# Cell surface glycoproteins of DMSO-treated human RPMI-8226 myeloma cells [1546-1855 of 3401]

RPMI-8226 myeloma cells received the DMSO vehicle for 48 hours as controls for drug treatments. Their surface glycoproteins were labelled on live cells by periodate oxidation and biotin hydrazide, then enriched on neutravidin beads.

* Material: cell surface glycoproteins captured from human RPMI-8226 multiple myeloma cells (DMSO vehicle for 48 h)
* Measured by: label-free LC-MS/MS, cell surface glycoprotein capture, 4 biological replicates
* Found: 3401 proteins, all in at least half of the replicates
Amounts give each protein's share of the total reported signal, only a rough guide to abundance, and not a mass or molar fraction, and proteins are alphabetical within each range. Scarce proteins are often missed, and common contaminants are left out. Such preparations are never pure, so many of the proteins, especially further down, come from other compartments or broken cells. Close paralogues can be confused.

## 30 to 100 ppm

| Gene | Protein name | Annotated in |
| --- | --- | --- |
| AARS2 | Alanine--tRNA ligase, mitochondrial | mitochondrion |
| ABCB7 | Iron-sulfur clusters transporter ABCB7, mitochondrial | mitochondrion |
| ACOT13 | Acyl-coenzyme A thioesterase 13 | cytoplasm and cytosol |
| ACOX1 | Peroxisomal acyl-coenzyme A oxidase 1 | peroxisome |
| ACP1 | Low molecular weight phosphotyrosine protein phosphatase | cytoplasm |
| ACSS1 | Acetyl-coenzyme A synthetase 2-like, mitochondrial | mitochondrion |
| ACTR2 | Actin-related protein 2 | cytoplasm and cytoskeleton |
| ADGRG6 | Adhesion G-protein coupled receptor G6 | cell membrane |
| AGRN | Agrin | secreted and extracellular space |
| AKAP8L | A-kinase anchor protein 8-like | nucleus and pml body |
| ALG2 | Alpha-1,3/1,6-mannosyltransferase ALG2 | endoplasmic reticulum |
| ALG3 | Dol-P-Man:Man(5)GlcNAc(2)-PP-Dol alpha-1,3-mannosyltransferase | endoplasmic reticulum |
| ALYREF | THO complex subunit 4 | nucleus and cytoplasm |
| AP3S1 | AP-3 complex subunit sigma-1 | Golgi and cytoplasmic vesicle membrane |
| APOBEC3C | DNA dC->dU-editing enzyme APOBEC-3C | nucleus and cytoplasm |
| APP | Amyloid-beta precursor protein | cell membrane and membrane |
| ARF5 | ADP-ribosylation factor 5 | Golgi and cytoplasm |
| ARPC4 | Actin-related protein 2/3 complex subunit 4 | cytoplasm and cytoskeleton |
| ATP2B1 | Plasma membrane calcium-transporting ATPase 1 | cell membrane and basolateral cell membrane |
| ATP5ME | ATP synthase F(0) complex subunit e, mitochondrial | mitochondrion |
| ATP5MF | ATP synthase F(0) complex subunit f, mitochondrial | mitochondrion |
| ATP5PF | ATP synthase peripheral stalk subunit F6, mitochondrial | mitochondrion |
| ATP6V1H | V-type proton ATPase subunit H | cytoplasmic vesicle and clathrin-coated vesicle membrane |
| ATP8B2 | Phospholipid-transporting ATPase ID | cell membrane and endoplasmic reticulum |
| ATRX | Transcriptional regulator ATRX | nucleus and chromosome |
| BAG2 | BAG family molecular chaperone regulator 2 |  |
| BAG6 | Large proline-rich protein BAG6 | cytoplasm and cytosol |
| BLTP1 | Bridge-like lipid transfer protein family member 1 | cell membrane and endoplasmic reticulum |
| BLVRA | Biliverdin reductase A | cytoplasm and cytosol |
| BPTF | Nucleosome-remodeling factor subunit BPTF | cytoplasm and nucleus |
| BRD4 | Bromodomain-containing protein 4 | nucleus and chromosome |
| BZW2 | eIF5-mimic protein 1 | cytoplasm |
| CALM1 | Calmodulin |  |
| CARM1 | Histone-arginine methyltransferase CARM1 | nucleus and cytoplasm |
| CAT | Catalase | peroxisome |
| CAV1 | Caveolin-1 | Golgi and cell membrane |
| CDC73 | Parafibromin | nucleus |
| CDIPT | CDP-diacylglycerol--inositol 3-phosphatidyltransferase | endoplasmic reticulum and cell membrane |
| CDK9 | Cyclin-dependent kinase 9 | nucleus and cytoplasm |
| CEMIP2 | Cell surface hyaluronidase CEMIP2 | cell membrane |
| CHD8 | Chromodomain-helicase-DNA-binding protein 8 | nucleus |
| CHTF18 | Chromosome transmission fidelity protein 18 homolog | nucleus |
| CIB1 | Calcium and integrin-binding protein 1 | membrane and cell membrane |
| CISD1 | CDGSH iron-sulfur domain-containing protein 1 | mitochondrion |
| CLINT1 | Clathrin interactor 1 | cytoplasm and perinuclear region |
| CLPP | ATP-dependent Clp protease proteolytic subunit, mitochondrial | mitochondrion |
| COG4 | Conserved oligomeric Golgi complex subunit 4 | cytoplasm and cytosol |
| COIL | Coilin | nucleus and cajal body |
| COPG2 | Coatomer subunit gamma-2 | cytoplasm and cytosol |
| CSDE1 | Cold shock domain-containing protein E1 | cytoplasm and stress granule |
| CSK | Tyrosine-protein kinase CSK | cytoplasm and cell membrane |
| CSRP1 | Cysteine and glycine-rich protein 1 | nucleus |
| CTAG1A | Cancer/testis antigen 1 | cytoplasm |
| CTDP1 | RNA polymerase II subunit A C-terminal domain phosphatase | nucleus and cytoplasm |
| CYB5R1 | NADH-cytochrome b5 reductase 1 | membrane |
| CYFIP1 | Cytoplasmic FMR1-interacting protein 1 | cytoplasm and perinuclear region |
| DAD1 | Dolichyl-diphosphooligosaccharide--protein glycosyltransferase subunit DAD1 | endoplasmic reticulum |
| DCAF8 | DDB1- and CUL4-associated factor 8 | nucleus and cytoplasm |
| DDX20 | Probable ATP-dependent RNA helicase DDX20 | cytoplasm and nucleus |
| DDX27 | Probable ATP-dependent RNA helicase DDX27 | nucleus and nucleolus |
| DDX6 | Probable ATP-dependent RNA helicase DDX6 | cytoplasm and p-body |
| DEK | Protein DEK | nucleus |
| DENND4A | C-myc promoter-binding protein | nucleus |
| DOCK8 | Dedicator of cytokinesis protein 8 | cytoplasm and cell membrane |
| ECSIT | Evolutionarily conserved signaling intermediate in Toll pathway, mitochondrial | cytoplasm and nucleus |
| EDEM3 | ER degradation-enhancing alpha-mannosidase-like protein 3 | endoplasmic reticulum |
| EEF1B2 | Elongation factor 1-beta |  |
| EHD4 | EH domain-containing protein 4 | early endosome membrane and recycling endosome membrane |
| EI24 | Etoposide-induced protein 2.4 homolog | nucleus and cytoplasm |
| EIF2A | Eukaryotic translation initiation factor 2A |  |
| EIF2B3 | Translation initiation factor eIF2B subunit gamma | cytoplasm and cytosol |
| EIF2S1 | Eukaryotic translation initiation factor 2 subunit 1 | cytoplasm and stress granule |
| EIF2S2 | Eukaryotic translation initiation factor 2 subunit 2 | cytoplasm and cytosol |
| EIF4G2 | Eukaryotic translation initiation factor 4 gamma 2 |  |
| EMC2 | ER membrane protein complex subunit 2 | endoplasmic reticulum |
| ETFDH | Electron transfer flavoprotein-ubiquinone oxidoreductase, mitochondrial | mitochondrion |
| EWSR1 | RNA-binding protein EWS | nucleus and cytoplasm |
| EXOC1 | Exocyst complex component 1 | midbody and midbody ring |
| FADS1 | Acyl-CoA (8-3)-desaturase | endoplasmic reticulum and mitochondrion |
| FKBP11 | Peptidyl-prolyl cis-trans isomerase FKBP11 | membrane |
| FKBP5 | Peptidyl-prolyl cis-trans isomerase FKBP5 | cytoplasm and nucleus |
| FLAD1 | FAD synthase | mitochondrion and cytoplasm |
| FUBP3 | Far upstream element-binding protein 3 | nucleus |
| G6PD | Glucose-6-phosphate 1-dehydrogenase | cytoplasm and cytosol |
| GBA1 | Lysosomal acid glucosylceramidase | lysosome |
| GBE1 | 1,4-alpha-glucan-branching enzyme |  |
| GGCX | Vitamin K-dependent gamma-carboxylase | endoplasmic reticulum |
| GOLGB1 | Golgin subfamily B member 1 | Golgi |
| GPATCH8 | G patch domain-containing protein 8 |  |
| GPD1L | Glycerol-3-phosphate dehydrogenase 1-like protein | cytoplasm |
| GSTK1 | Glutathione S-transferase kappa 1 | peroxisome |
| GTF3C2 | General transcription factor 3C polypeptide 2 | nucleus |
| GTF3C4 | General transcription factor 3C polypeptide 4 | nucleus |
| H2AZ2/H2AZ1 | Histone H2A.V | nucleus and chromosome |
| HIP1R | Huntingtin-interacting protein 1-related protein | cytoplasm and perinuclear region |
| HLA-DPB1 | HLA class II histocompatibility antigen, DP beta 1 chain | cell membrane and endoplasmic reticulum |
| HLA-E | HLA class I histocompatibility antigen, alpha chain E | cell membrane and Golgi |
| HMGB1 | High mobility group protein B1 | nucleus and chromosome |
| HNRNPAB | Heterogeneous nuclear ribonucleoprotein A/B | nucleus and cytoplasm |
| HNRNPH3 | Heterogeneous nuclear ribonucleoprotein H3 | nucleus |
| HSD17B8 | (3R)-3-hydroxyacyl-CoA dehydrogenase | mitochondrion |
| HSDL1 | Inactive hydroxysteroid dehydrogenase-like protein 1 | mitochondrion |
| HSDL2 | Hydroxysteroid dehydrogenase-like protein 2 | peroxisome and mitochondrion |
| ICAM5 | Intercellular adhesion molecule 5 | membrane |
| ICOSLG | ICOS ligand | cell membrane |
| IL1RAP | Interleukin-1 receptor accessory protein | cell membrane and secreted |
| INPP5D | Phosphatidylinositol 3,4,5-trisphosphate 5-phosphatase 1 | cytoplasm and cell membrane |
| INTS5 | Integrator complex subunit 5 | nucleus and cytoplasm |
| IPO11 | Importin-11 | cytoplasm and nucleus |
| IPO8 | Importin-8 | cytoplasm and nucleus |
| IRAK1 | Interleukin-1 receptor-associated kinase 1 | cytoplasm and nucleus |
| ITGA3 | Integrin alpha-3 | cell membrane and cell projection |
| ITGAL | Integrin alpha-L | cell membrane |
| ITGAM | Integrin alpha-M | cell membrane and membrane raft |
| ITPA | Inosine triphosphate pyrophosphatase | cytoplasm |
| JAG1 | Protein jagged-1 | membrane and cell membrane |
| KCNA3 | Potassium voltage-gated channel subfamily A member 3 | cell membrane and cytoplasm |
| KCNN4 | Intermediate conductance calcium-activated potassium channel protein 4 | cell membrane and cell projection |
| KDM2A | Lysine-specific demethylase 2A | nucleus and nucleoplasm |
| KIF2A | Kinesin-like protein KIF2A | cytoplasm and cytoskeleton |
| KPNA2 | Importin subunit alpha-1 | cytoplasm and nucleus |
| KPNA4 | Importin subunit alpha-3 | cytoplasm and nucleus |
| KRAS | GTPase KRas | cell membrane and endomembrane system |
| L2HGDH | L-2-hydroxyglutarate dehydrogenase, mitochondrial | mitochondrion |
| LARP4 | La-related protein 4 | cytoplasm and stress granule |
| LPL | Lipoprotein lipase | cell membrane and secreted |
| LY9 | T-lymphocyte surface antigen Ly-9 | membrane and cell membrane |
| LYRM7 | Complex III assembly factor LYRM7 | mitochondrion |
| MACROD1 | ADP-ribose glycohydrolase MACROD1 | nucleus |
| MAGED2 | Melanoma-associated antigen D2 |  |
| MAN1A2 | Mannosyl-oligosaccharide 1,2-alpha-mannosidase IB | Golgi |
| MAP1S | Microtubule-associated protein 1S | nucleus and cytoplasm |
| MBD2 | Methyl-CpG-binding domain protein 2 | nucleus and chromosome |
| MBNL1/MBNL2 | Muscleblind-like protein 1 | nucleus and cytoplasm |
| MCM3AP | Germinal-center associated nuclear protein | nucleus and nuclear pore complex |
| MED23 | Mediator of RNA polymerase II transcription subunit 23 | nucleus |
| METTL13 | eEF1A lysine and N-terminal methyltransferase | cytoplasm and nucleus |
| MFN2 | Mitofusin-2 | mitochondrion |
| MGRN1 | E3 ubiquitin-protein ligase MGRN1 | early endosome and cytoplasm |
| MIA2 | Melanoma inhibitory activity protein 2 | endoplasmic reticulum |
| MILR1 | Allergin-1 | cell membrane |
| MMAB | Corrinoid adenosyltransferase MMAB | mitochondrion |
| MMTAG2 | Multiple myeloma tumor-associated protein 2 |  |
| MPV17 | Mitochondrial inner membrane protein Mpv17 | mitochondrion |
| MRPL11 | Large ribosomal subunit protein uL11m | mitochondrion |
| MRPL18 | Large ribosomal subunit protein uL18m | mitochondrion |
| MRPL20 | Large ribosomal subunit protein bL20m | mitochondrion |
| MRPL22 | Large ribosomal subunit protein uL22m | mitochondrion |
| MRPL24 | Large ribosomal subunit protein uL24m | mitochondrion |
| MRPL39 | Large ribosomal subunit protein mL39 | mitochondrion |
| MRPL45 | Large ribosomal subunit protein mL45 | mitochondrion |
| MRPL49 | Large ribosomal subunit protein mL49 | mitochondrion |
| MRPL50 | Large ribosomal subunit protein mL50 | mitochondrion |
| MRPS11 | Small ribosomal subunit protein uS11m | mitochondrion |
| MRPS18B | Small ribosomal subunit protein mS40 | mitochondrion |
| MRPS24 | Small ribosomal subunit protein uS3m | mitochondrion |
| MRPS31 | Small ribosomal subunit protein mS31 | mitochondrion |
| MRPS34 | Small ribosomal subunit protein mS34 | mitochondrion |
| MRPS7 | Small ribosomal subunit protein uS7m | mitochondrion |
| MTX2 | Metaxin-2 | mitochondrion |
| MVP | Major vault protein | cytoplasm and nucleus |
| NCAPG2 | Condensin-2 complex subunit G2 | nucleus |
| NDUFAF1 | Complex I intermediate-associated protein 30, mitochondrial | mitochondrion |
| NDUFB3 | NADH dehydrogenase [ubiquinone] 1 beta subcomplex subunit 3 | mitochondrion |
| NDUFB4 | NADH dehydrogenase [ubiquinone] 1 beta subcomplex subunit 4 | mitochondrion |
| NDUFS6 | NADH dehydrogenase [ubiquinone] iron-sulfur protein 6, mitochondrial | mitochondrion |
| NEK7 | Serine/threonine-protein kinase Nek7 | nucleus and cytoplasm |
| NEPRO | Nucleolus and neural progenitor protein | nucleus and nucleolus |
| NFS1 | Cysteine desulfurase | mitochondrion and cytoplasm |
| NIP7 | 60S ribosome subunit biogenesis protein NIP7 homolog | nucleus and nucleolus |
| NMD3 | 60S ribosomal export protein NMD3 | cytoplasm and nucleus |
| NOL11 | Nucleolar protein 11 | nucleus and nucleolus |
| NOP14 | Nucleolar protein 14 | nucleus and nucleolus |
| NOP53 | Ribosome biogenesis protein NOP53 | nucleus and nucleolus |
| NOP9 | Nucleolar protein 9 |  |
| NSUN4 | 5-cytosine rRNA methyltransferase NSUN4 | mitochondrion |
| NSUN5 | 28S rRNA (cytosine-C(5))-methyltransferase | nucleus and nucleolus |
| NUCB2 | Nucleobindin-2 | Golgi and membrane |
| NUFIP2 | FMR1-interacting protein NUFIP2 | nucleus and cytoplasm |
| OAS2 | 2'-5'-oligoadenylate synthase 2 | cytoplasm and perinuclear region |
| OAT | Ornithine aminotransferase, mitochondrial | mitochondrion |
| ORC1 | Origin recognition complex subunit 1 | nucleus |
| OTUB1 | Ubiquitin thioesterase OTUB1 | cytoplasm |
| PACC1 | Proton-activated chloride channel | cell membrane |
| PACS1 | Phosphofurin acidic cluster sorting protein 1 | Golgi |
| PARL | Presenilin-associated rhomboid-like protein, mitochondrial | mitochondrion and nucleus |
| PBXIP1 | Pre-B-cell leukemia transcription factor-interacting protein 1 | cytoplasm and cytoskeleton |
| PDHX | Pyruvate dehydrogenase protein X component, mitochondrial | mitochondrion |
| PDXDC1 | Pyridoxal-dependent decarboxylase domain-containing protein 1 |  |
| PELO | Protein pelota homolog | cytoplasm |
| PELP1 | Proline-, glutamic acid- and leucine-rich protein 1 | nucleus and nucleolus |
| PGRMC2 | Membrane-associated progesterone receptor component 2 | membrane and nucleus |
| PHF6 | PHD finger protein 6 | nucleus and nucleolus |
| PIGU | GPI-anchor transamidase component PIGU | endoplasmic reticulum |
| POLD3 | DNA polymerase delta subunit 3 | cytoplasm and nucleus |
| POLDIP3 | Polymerase delta-interacting protein 3 | nucleus and cytoplasm |
| POLR1B | DNA-directed RNA polymerase I subunit RPA2 | nucleus and nucleolus |
| POLR2H | DNA-directed RNA polymerases I, II, and III subunit RPABC3 | nucleus and nucleolus |
| POM121C | Nuclear envelope pore membrane protein POM 121C | nucleus and nuclear pore complex |
| POR | NADPH--cytochrome P450 reductase | endoplasmic reticulum |
| PPA2 | Inorganic pyrophosphatase 2, mitochondrial | mitochondrion |
| PPIG | Peptidyl-prolyl cis-trans isomerase G | nucleus |
| PPM1G | Protein phosphatase 1G | cytoplasm and membrane |
| PPOX | Protoporphyrinogen oxidase | mitochondrion |
| PRORP | Mitochondrial ribonuclease P catalytic subunit | mitochondrion |
| PSMA4 | Proteasome subunit alpha type-4 | cytoplasm and nucleus |
| PSMA5 | Proteasome subunit alpha type-5 | cytoplasm and nucleus |
| PTK2B | Protein-tyrosine kinase 2-beta | cytoplasm and perinuclear region |
| PTPMT1 | Phosphatidylglycerophosphatase and protein-tyrosine phosphatase 1 | mitochondrion |
| PTPN2 | Tyrosine-protein phosphatase non-receptor type 2 | endoplasmic reticulum and nucleus |
| PTRH2 | Peptidyl-tRNA hydrolase 2, mitochondrial | mitochondrion |
| PUM3 | Pumilio homolog 3 | nucleus and nucleolus |
| PYCR3 | Pyrroline-5-carboxylate reductase 3 | cytoplasm |
| RAB3GAP1 | Rab3 GTPase-activating protein catalytic subunit | cytoplasm and endoplasmic reticulum |
| RAB9A | Ras-related protein Rab-9A | cell membrane and endoplasmic reticulum |
| RAC1/RAC3 | Ras-related C3 botulinum toxin substrate 1 | cell membrane and melanosome |
| RAP2B | Ras-related protein Rap-2b | recycling endosome membrane |
| RCL1 | RNA 3'-terminal phosphate cyclase-like protein | nucleus and nucleolus |
| RCN1 | Reticulocalbin-1 | endoplasmic reticulum |
| RHBDF2 | Inactive rhomboid protein 2 | endoplasmic reticulum and cell membrane |
| RHOT1 | Mitochondrial Rho GTPase 1 | mitochondrion |
| RING1 | E3 ubiquitin-protein ligase RING1 | nucleus |
| RNH1 | Ribonuclease inhibitor | cytoplasm and nucleus |
| RPL39P5/RPL39 | Putative ribosomal protein eL39-like 5 |  |
| RPS21 | Small ribosomal subunit protein eS21 | cytoplasm and cytosol |
| RPS28 | Small ribosomal subunit protein eS28 | cytoplasm and cytosol |
| RRP9 | U3 small nucleolar RNA-interacting protein 2 | nucleus and nucleolus |
| S100A11 | Protein S100-A11 | cytoplasm and nucleus |
| SAP18 | Histone deacetylase complex subunit SAP18 | nucleus and cytoplasm |
| SARDH | Sarcosine dehydrogenase, mitochondrial | mitochondrion |
| SCD5 | Stearoyl-CoA desaturase 5 | endoplasmic reticulum |
| SEC62 | Translocation protein SEC62 | endoplasmic reticulum |
| SENP3 | Sentrin-specific protease 3 | nucleus and nucleolus |
| SETDB1 | Histone-lysine N-methyltransferase SETDB1 | nucleus and cytoplasm |
| SLC17A5 | Sialin | basolateral cell membrane and cytoplasmic vesicle |
| SLC22A23 | Solute carrier family 22 member 23 | membrane |
| SLC22A5 | Organic cation/carnitine transporter 2 | cell membrane and apical cell membrane |
| SLC25A15 | Mitochondrial ornithine transporter 1 | mitochondrion |
| SLC25A25 | Mitochondrial adenyl nucleotide antiporter SLC25A25 | mitochondrion |
| SLC25A40 | Mitochondrial glutathione transporter SLC25A40 | mitochondrion |
| SLC27A4 | Long-chain fatty acid transport protein 4 | endoplasmic reticulum |
| SLC30A7 | Zinc transporter 7 | Golgi and cytoplasmic vesicle |
| SLC44A1 | Choline transporter-like protein 1 | cell membrane and mitochondrion |
| SLC4A4 | Electrogenic sodium bicarbonate cotransporter 1 | basolateral cell membrane and cell membrane |
| SLCO4A1 | Solute carrier organic anion transporter family member 4A1 | cell membrane |
| SMARCC1 | SWI/SNF complex subunit SMARCC1 | nucleus and cytoplasm |
| SMC5 | Structural maintenance of chromosomes protein 5 | nucleus and chromosome |
| SNRPA | U1 small nuclear ribonucleoprotein A | nucleus |
| SNRPB2 | U2 small nuclear ribonucleoprotein B'' | nucleus |
| SNX18 | Sorting nexin-18 | endomembrane system and endosome membrane |
| SNX2 | Sorting nexin-2 | early endosome membrane and cell projection |
| SPG7 | Mitochondrial inner membrane m-AAA protease component paraplegin | mitochondrion |
| SRP9 | Signal recognition particle 9 kDa protein | cytoplasm |
| SRSF4 | Serine/arginine-rich splicing factor 4 | nucleus |
| ST3GAL1 | CMP-N-acetylneuraminate-beta-galactosamide-alpha-2,3-sialyltransferase 1 | Golgi and secreted |
| STIM1 | Stromal interaction molecule 1 | cell membrane and endoplasmic reticulum |
| STK26 | Serine/threonine-protein kinase 26 | cytoplasm and Golgi |
| STRBP | Spermatid perinuclear RNA-binding protein | cytoplasm |
| STS | Steryl-sulfatase | cytoplasmic vesicle and secretory vesicle |
| SUB1 | Activated RNA polymerase II transcriptional coactivator p15 | nucleus |
| SUPT6H | Transcription elongation factor SPT6 | nucleus |
| SYNE2 | Nesprin-2 | nucleus and sarcoplasmic reticulum membrane |
| TAMM41 | Phosphatidate cytidylyltransferase, mitochondrial | mitochondrion |
| TBK1 | Serine/threonine-protein kinase TBK1 | cytoplasm |
| TCERG1 | Transcription elongation regulator 1 | nucleus |
| THEMIS | Protein THEMIS | cytoplasm and nucleus |
| THNSL1 | Threonine synthase-like 1 |  |
| THOC1 | THO complex subunit 1 | nucleus and nucleoplasm |
| TIMM21 | Mitochondrial import inner membrane translocase subunit Tim21 | mitochondrion |
| TIMM23/TIMM23B | Mitochondrial import inner membrane translocase subunit Tim23 | mitochondrion |
| TLE3 | Transducin-like enhancer protein 3 | nucleus |
| TM9SF1 | Transmembrane 9 superfamily member 1 | lysosome and cytoplasmic vesicle |
| TM9SF2 | Transmembrane 9 superfamily member 2 | endosome membrane and Golgi |
| TM9SF4 | Transmembrane 9 superfamily member 4 | membrane and Golgi |
| TMED2 | Transmembrane emp24 domain-containing protein 2 | cytoplasmic vesicle membrane and cytoplasmic vesicle |
| TMEM106B | Transmembrane protein 106B | late endosome membrane and lysosome |
| TMEM205 | Transmembrane protein 205 | membrane |
| TMEM209 | Transmembrane protein 209 | membrane and nucleus |
| TMX4 | Thioredoxin-related transmembrane protein 4 | nucleus and endoplasmic reticulum |
| TNFRSF17 | Tumor necrosis factor receptor superfamily member 17 | cell membrane and endomembrane system |
| TNS3 | Tensin-3 | cell junction and focal adhesion |
| TOMM22 | Mitochondrial import receptor subunit TOM22 homolog | mitochondrion |
| TOR1AIP2 | Torsin-1A-interacting protein 2 | endoplasmic reticulum and nucleus |
| TRA2B | Transformer-2 protein homolog beta | nucleus |
| TRABD | TraB domain-containing protein |  |
| TRADD | Tumor necrosis factor receptor type 1-associated DEATH domain protein | nucleus and cytoplasm |
| TSG101 | Tumor susceptibility gene 101 protein | cytoplasm and early endosome membrane |
| TTC27 | Tetratricopeptide repeat protein 27 |  |
| TXNDC11 | Thioredoxin domain-containing protein 11 | endoplasmic reticulum |
| UBA5 | Ubiquitin-like modifier-activating enzyme 5 | cytoplasm and nucleus |
| UBE3C | Ubiquitin-protein ligase E3C |  |
| UBE4A | Ubiquitin conjugation factor E4 A | cytoplasm |
| UBTF | Nucleolar transcription factor 1 | nucleus and nucleolus |
| UFSP2 | Ufm1-specific protease 2 | endoplasmic reticulum and cytoplasm |
| UTP14A | U3 small nucleolar RNA-associated protein 14 homolog A | nucleus and nucleolus |
| UTP15 | U3 small nucleolar RNA-associated protein 15 homolog | nucleus and nucleolus |
| UTP18 | U3 small nucleolar RNA-associated protein 18 homolog | nucleus and nucleolus |
| VPS52 | Vacuolar protein sorting-associated protein 52 homolog | Golgi and endosome membrane |
| WDR12 | Ribosome biogenesis protein WDR12 | nucleus and nucleolus |
| WDR36 | WD repeat-containing protein 36 | nucleus and nucleolus |
| WDR5 | WD repeat-containing protein 5 | nucleus |
| XK | Endoplasmic reticulum membrane adapter protein XK | endoplasmic reticulum |
| XRCC1 | DNA repair protein XRCC1 | nucleus and chromosome |
| YTHDC1 | YTH domain-containing protein 1 | nucleus |
| ZC3H4 | Zinc finger CCCH domain-containing protein 4 | chromosome |
| ZCCHC8 | Zinc finger CCHC domain-containing protein 8 | nucleus and nucleoplasm |
| ZFR | Zinc finger RNA-binding protein | nucleus and cytoplasm |
| ZNF326 | DBIRD complex subunit ZNF326 | nucleus |
| ZNF622 | Cytoplasmic 60S subunit biogenesis factor ZNF622 | cytoplasm and nucleus |
| ZNF638 | Zinc finger protein 638 | nucleus |